## lysO (Lysine exporter LysO), Escherichia coli

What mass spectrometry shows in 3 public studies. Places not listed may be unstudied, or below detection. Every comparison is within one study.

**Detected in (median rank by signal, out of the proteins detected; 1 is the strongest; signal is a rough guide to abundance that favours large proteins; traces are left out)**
- cultured cells  no. 1700 of 2600 (1 study)

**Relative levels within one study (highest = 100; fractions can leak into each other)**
- fractions of cultured cells: membrane vesicles, gradient fraction 4 100, membrane vesicles, gradient fraction 3 92, membrane vesicles, gradient fraction 5 79, membrane vesicles, gradient fraction 2 71, down to membrane vesicles 34

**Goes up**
- Escherichia coli K-12 MG1655 cells grown in Gutnick minimal medium and nitrogen-starved for 24 h; hfq deletion vs wild type: 1.5-fold (n=3)